**Phosphorylation changes in Lig4-deficient mouse embryonic stem cells 30 minutes after 1 Gy X-rays**

IB10 mouse embryonic stem cells lacking DNA ligase IV (Lig4), the ligase that seals DNA double-strand breaks in non-homologous end joining, were exposed to 1 Gy of X-rays. Phosphopeptides were compared with unirradiated cells of the same line 30 minutes later. Double-strand breaks activate the ATM kinase, which phosphorylates many repair and checkpoint proteins.

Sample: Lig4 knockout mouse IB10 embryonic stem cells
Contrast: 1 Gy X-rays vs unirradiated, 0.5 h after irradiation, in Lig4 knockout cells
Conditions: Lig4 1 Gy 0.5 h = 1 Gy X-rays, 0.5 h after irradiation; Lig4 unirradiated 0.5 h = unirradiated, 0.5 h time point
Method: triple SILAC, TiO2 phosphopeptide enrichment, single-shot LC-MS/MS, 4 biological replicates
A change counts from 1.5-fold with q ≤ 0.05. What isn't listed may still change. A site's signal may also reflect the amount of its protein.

Of 8399 phosphorylation sites tested, 11 were higher and none lower in “Lig4 1 Gy 0.5 h” than in “Lig4 unirradiated 0.5 h”.

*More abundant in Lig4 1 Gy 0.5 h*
symbol	residue	accession	protein name	fold change	same direction in
Mdc1	S800	UID26101	Mediator of DNA damage checkpoint protein 1	18x	3/3
Topbp1	S505	UID50166	DNA topoisomerase 2-binding protein 1	10x	3/3
Mdc1	S722	UID96807	Mediator of DNA damage checkpoint protein 1	7.6x	4/4
Trp53bp1	T305	UID129229	Tumor suppressor p53-binding protein 1	6.2x	3/3
Chek2	S265	UID18440	Serine/threonine-protein kinase Chk2	6.1x	4/4
Mdc1	S919	UID26082	Mediator of DNA damage checkpoint protein 1	5.6x	4/4
Nup153	S218	UID24724		5.3x	4/4
Trp53bp1	S579	UID78430	Tumor suppressor p53-binding protein 1	5.1x	3/3
Mcm3	S738	UID38012	DNA replication licensing factor MCM3	4.5x	4/4
Smarcad1	S79	UID2457	SWI/SNF-related matrix-associated actin-dependent regulator of chromatin subfamily A containing DEAD/H box 1	4x	4/4
Atm	S1987	UID12407	Serine-protein kinase ATM	3.1x	4/4

The sites that rise include those on core double-strand break signalling proteins: Mdc1, 53BP1 (Trp53bp1), TopBP1, the checkpoint kinase Chk2 and ATM itself at S1987, its autophosphorylation site. Together these mark a strong ATM-driven response. The knockout is a separately derived line, so its baseline may differ from wild-type cells in other ways.